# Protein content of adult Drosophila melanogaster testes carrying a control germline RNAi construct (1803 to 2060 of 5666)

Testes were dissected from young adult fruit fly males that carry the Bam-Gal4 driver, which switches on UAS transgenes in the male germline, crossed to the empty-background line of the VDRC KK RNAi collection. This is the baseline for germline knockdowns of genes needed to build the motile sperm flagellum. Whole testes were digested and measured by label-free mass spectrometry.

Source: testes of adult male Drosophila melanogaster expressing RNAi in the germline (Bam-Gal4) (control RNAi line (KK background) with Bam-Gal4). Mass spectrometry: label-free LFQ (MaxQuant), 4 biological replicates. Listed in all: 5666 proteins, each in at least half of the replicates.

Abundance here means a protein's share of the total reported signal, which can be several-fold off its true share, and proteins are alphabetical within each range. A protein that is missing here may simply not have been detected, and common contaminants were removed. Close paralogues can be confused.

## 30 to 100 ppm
gene name,description
38D.19,Uncharacterized protein
A2VEK7,Acylphosphatase
A4UZI0,Kinesin-like protein
Acbp8,LD35087p
Acp53C14b,ACP53C14B
Acp62F,Accessory gland protein Acp62F
Acp76A,Accessory gland protein Acp76A
Adk1,Adenosine kinase
AIMP3,AaRS-interacting multifunctional protein 3
alpha-Man-IIa,Alpha-mannosidase 2
anon-WO0140519.253,GH18016p
AnxB11,Annexin B11
AP-2mu,"Adaptor protein complex 2, mu subunit, isoform A"
APP-BP1,Nedd8-activating enzyme E1 regulatory subunit
Aps,diphosphoinositol-polyphosphate diphosphatase
ArfGAP3,"ADP-ribosylation factor GTPase activating protein 3, isoform A"
Arpc5,Actin-related protein 2/3 complex subunit 5
Ars2,Serrate RNA effector molecule homolog
asrij,OCIA domain-containing protein 1
Atg18a,"Autophagy-related 18a, isoform D"
Bacc,Bacchus
BcDNA:AT12780,AT12780p
BcDNA:RE26528,RE26528p
Bfc,Transcriptional cofactor Bfc
BG:DS01759.2,"Uncharacterized protein, isoform A"
BG:DS03323.1,Protein strawberry notch homolog 1
BG:DS07486.2,Dynein axonemal light chain 1
bgcn,Protein benign gonial cell neoplasm
boly,Borrelly
bs17c12.y1,MORN repeat-containing protein 5
bs19e04.y1,AT11120p
bsk,Stress-activated protein kinase JNK
btz,Protein CASC3
Calx,Sodium/calcium exchanger Calx
Cchl,Holocytochrome c-type synthase
Cftr,"CF transmembrane conductance regulator, isoform A"
CG10467-RA,Aldose 1-epimerase
CG12036,AT15560p
CG12096,26S proteasome non-ATPase regulatory subunit 5
CG15413,"Uncharacterized protein, isoform A"
CG17726,"Protein arginine methyltransferase NDUFAF7 homolog, mitochondrial"
CG18508,UPF0729 protein CG18508
CG18661,UPF0585 protein CG18661
CG2159,GH16843p
CG34328-RA,GEO10370p1
CG4646,UPF0587 protein CG4646
CG4972-RA,Nicalin
CG5065,Putative fatty acyl-CoA reductase CG5065
CG7483,Eukaryotic initiation factor 4A-III
CG7872,DnaJ homolog subfamily C member 25 homolog
CG8654-RA,GH28654p
CG9803,"Uncharacterized protein, isoform B"
CG9853,Golgi to ER traffic protein 4 homolog
Clic,Chloride intracellular channel Clic
colt,Congested-like trachea protein
CtsF,Cathepsin F
cyp33,Peptidyl-prolyl cis-trans isomerase E
Cypl,Peptidyl-prolyl cis-trans isomerase
d3635,"2',5'-phosphodiesterase 12"
Dap160,"Dynamin associated protein 160, isoform B"
Den1,"Deneddylase 1, isoform C"
Dera,deoxyribose-phosphate aldolase
Dg,Dystroglycan 1
Dhrs4,Dehydrogenase/reductase 4
Dip-C,Xaa-Pro dipeptidase
Dlc90F,Dynein light chain Tctex-type
Dmel\CG10171,Transmembrane protein 19
Dmel\CG10822,GEO12048p1
Dmel\CG10973,LD28549p
Dmel\CG13010,GEO11551p1
Dmel\CG13928,GH11843p
Dmel\CG14071,IP04277p
Dmel\CG14448,AT10852p
Dmel\CG15258,IP01147p
Dmel\CG15347,RH03540p
Dmel\CG15483,Uncharacterized protein
Dmel\CG15498,AT03531p
Dmel\CG15599,Uncharacterized protein
Dmel\CG16824,Translation machinery-associated protein 7 homolog
Dmel\CG17129,FI05305p
Dmel\CG17917,Uncharacterized protein
Dmel\CG1907,Mitochondrial 2-oxoglutarate/malate carrier protein
Dmel\CG1924,Calreticulin
Dmel\CG2147,GEO04367p1
Dmel\CG2794,Carbohydrate kinase PfkB domain-containing protein
Dmel\CG30369,IP04473p
Dmel\CG30395,Uncharacterized protein
Dmel\CG31195,MIP05539p
Dmel\CG31806,GEO10778p1
Dmel\CG3356,Ubiquitin-protein ligase E3C
Dmel\CG34117,Protein FMC1 homolog
Dmel\CG3566,Cytochrome b5
Dmel\CG3702,LP05054p
Dmel\CG41561,Uncharacterized protein
Dmel\CG4218,"Uncharacterized protein, isoform D"
Dmel\CG43322,J domain-containing protein
Dmel\CG4752,FI03324p
Dmel\CG5080,LD34147p
Dmel\CG5323,GEO08987p1
Dmel\CG5515,FI08802p
Dmel\CG5614,FI08029p
Dmel\CG5793,oxaloacetate tautomerase
Dmel\CG6144,LD37206p
Dmel\CG6357,Cathepsin propeptide inhibitor domain-containing protein
Dmel\CG6878,Reactive oxygen species modulator 1
Dmel\CG6891,Coactosin-like protein
Dmel\CG7656,"Uncharacterized protein, isoform A"
Dmel\CG7702,LP06937p
Dmel\CG7841,AT03386p
Dmel\CG8360,Cytidine deaminase
Dmel\CG8564,LP10047p
Dmel\CG9018,"Uncharacterized protein, isoform A"
dMEMO,Protein MEMO1
Dpy-30L1,Protein dpy-30 homolog
EG:BACR7A4.14,EG:BACR7A4.14 protein
Egm,"Complex I assembly factor Egm, mitochondrial"
eIF2Bdelta,Translation initiation factor eIF2B subunit delta
eIF4E7,eIF-4F 25 kDa subunit
EMC3,ER membrane protein complex subunit 3
Fas1,Fasciclin-1
FDY,"Flagrante delicto Y, isoform D"
fmt,"Fiery mountain, isoform A"
Fnta,Protein farnesyltransferase/geranylgeranyltransferase type-1 subunit alpha
fu12,1-acyl-sn-glycerol-3-phosphate acyltransferase
Fundc1,RE45833p
Galk,GH11113p
GC1,Mitochondrial glutamate carrier 2
gi22945479,Uncharacterized protein
Glo1,Lactoylglutathione lyase
Glys,Glycogen [starch] synthase
Gmppb,Mannose-1-phosphate guanylyltransferase catalytic subunit beta
Gnf1,Replication factor C subunit 1
Gpat4,"Glycerol-3-phosphate acyltransferase 4, isoform E"
Gpo-1,Glycerol-3-phosphate dehydrogenase
Gs1,"Glutamine synthetase 1, mitochondrial"
GstE6,Glutathione S transferase E6
GstO3,Glutathione S transferase O3
Gyg,glycogenin glucosyltransferase
homer,Homer
HtrA2,"Serine protease HTRA2, mitochondrial"
Hykk,Hydroxylysine kinase
icln,Methylosome subunit pICln
Ifrd1,Interferon-related developmental regulator 1
jtb,Jetboil
Jwa,PRA1 family protein
Klp61F,Kinesin-like protein Klp61F
koi,"Klaroid, isoform D"
l(1)G0320,Translocon-associated protein subunit alpha
l(2)41Ab,"Lethal (2) 41Ab, isoform A"
l(2)gl,Lethal(2) giant larvae protein
Ldsdh1,Short-chain dehydrogenase/reductase 3
Lsd-2,Lipid storage droplets surface-binding protein 2
Madm,Nuclear receptor-binding protein homolog
mats,MOB kinase activator-like 1
mei-218,FI21203p1
Menl-2,"Malic enzyme like-2, isoform A"
Mgstl,Microsomal glutathione S-transferase 1
Mlf,Myeloid leukemia factor
Mob4,MOB kinase activator-like 4
mon2,Protein MON2 homolog
Mpc2c,Mitochondrial pyruvate carrier
mRpL3,Large ribosomal subunit protein uL3m
mRpL37,Large ribosomal subunit protein mL37
mRpL39,Large ribosomal subunit protein mL39
mRpS34,Mitochondrial ribosomal protein S34
mTor,Serine/threonine-protein kinase mTor
Mtp,Microsomal triacylglycerol transfer protein
ND-13A,"NADH dehydrogenase [ubiquinone] iron-sulfur protein 6, mitochondrial"
ND-20L,"Probable NADH dehydrogenase [ubiquinone] iron-sulfur protein 7, mitochondrial"
ND-51L2,"NADH dehydrogenase (Ubiquinone) 51 kDa subunit-like 2, isoform A"
ND-B14.7,NADH dehydrogenase [ubiquinone] 1 alpha subcomplex subunit 11
ND-MWFE,NADH dehydrogenase [ubiquinone] 1 alpha subcomplex subunit 1
Ndf,Cytokine-like nuclear factor N-PAC
Neb-cGP,"Neb-cGP, isoform A"
NEST:bs10b08,FI08527p
NEST:bs34b06,AT08725p
NEST:bs34d09,Uncharacterized protein
Neurochondrin,Neurochondrin homolog
NLaz,Apolipoprotein D
Nsun2,tRNA (cytosine(34)-C(5))-methyltransferase
Nt5a,5'-nucleotidase domain-containing protein 1
P5CDh2,"Delta-1-pyrroline-5-carboxylate dehydrogenase, mitochondrial"
Paf1L,RNA polymerase II-associated factor 1 homolog
Pax,LD06038p
Pde1c,"Dual specificity calcium/calmodulin-dependent 3',5'-cyclic nucleotide phosphodiesterase 1"
pdgy,Luciferin 4-monooxygenase
Pef,GH27120p
Pgant9,Putative polypeptide N-acetylgalactosaminyltransferase 9
Pgm1,Phosphoglucomutase 1
pn,EG:152A3.5 protein (Fbgn0003116;pn protein)
pnut,Protein peanut
Pomp,GEO05038p1
Pp2B-14D,Serine/threonine-protein phosphatase 2B catalytic subunit 2
Prp19,Pre-mRNA-processing factor 19
Ptp61F,Tyrosine-protein phosphatase non-receptor type 61F
Qsox1,Sulfhydryl oxidase
Rab14,Ras-related protein Rab-14
Rap1,Ras-related protein Rap1
Ref2,"RNA and export factor binding protein 2, isoform A"
Rip11,"Rab11 interacting protein, isoform E"
RpL34a,Large ribosomal subunit protein eL34
Rpn12,26S proteasome non-ATPase regulatory subunit 8
Rtf1L,EG:BACR43E12.1 protein
S6k,Ribosomal protein S6 kinase
SC35,LD32469p
SCAR,Wiskott-Aldrich syndrome protein family member
scrib,Protein lap4
Sec61gamma/SEC61G1,Protein transport protein Sec61 gamma-2 subunit
Sep15,Selenoprotein F
Septin2,Septin-2
Set,Protein SET
Sf3b3,Splicing factor 3B subunit 3
shep,Protein alan shepard
SmD1,Probable small nuclear ribonucleoprotein Sm D1
SmD2,Probable small nuclear ribonucleoprotein Sm D2
SmD3,Small nuclear ribonucleoprotein Sm D3
snama,"Something that sticks like glue, isoform A"
Snap29,Synaptosomal-associated protein
sni,LD36273p
Sod3,Extracellular superoxide dismutase [Cu-Zn]
Srp14,Signal recognition particle 14 kDa protein
SrpRalpha,Signal recognition particle receptor subunit alpha homolog
SsRbeta,Translocon-associated protein subunit beta
stv,"Starvin, isoform E"
sun,Protein stunted
swm,Zinc finger protein swm
Synj,phosphoinositide 5-phosphatase
tapas,"Tapas, isoform B"
Tapdelta,Translocon-associated protein subunit delta
tbrd-2,IP14655p
Tdrd3,Survival of motor neuron-related-splicing factor 30
Tex9,FI06118p
Tim10,Mitochondrial import inner membrane translocase subunit Tim10
Tnpo,Transportin-1
Tsf2,Transferrin 2
TSG101,Tumor suppressor protein 101
tsu,RNA-binding protein 8A
TTLL3B,Tubulin glycylase 3B
ttm2,Mitochondrial import inner membrane translocase subunit TIM50-B
twin,poly(A)-specific ribonuclease
Ufd4,E3 ubiquitin-protein ligase Ufd4
Ufl1,E3 UFM1-protein ligase 1 homolog
UK114,RutC family protein UK114
Unc-115a,"Uncoordinated 115a, isoform F"
UQCR-14L,Cytochrome b-c1 complex subunit 7
UQCR-6.4,GEO11443p1
Usp10,ubiquitinyl hydrolase 1
Usp16-45,Ubiquitin carboxyl-terminal hydrolase 16/45
Usp20-33,Ubiquitin carboxyl-terminal hydrolase
Usp30,Ubiquitin carboxyl-terminal hydrolase 30 homolog
vlc,LD44824p
vls,Protein valois
Vps37B,LD45836p
Wdfy2,LD41958p
Yod1,Ubiquitin thioesterase Otu1
yuri,"Yuri gagarin, isoform B"
zetaCOP,NADH-cytochrome b5 reductase
Zn72D,"Zinc-finger protein at 72D, isoform B"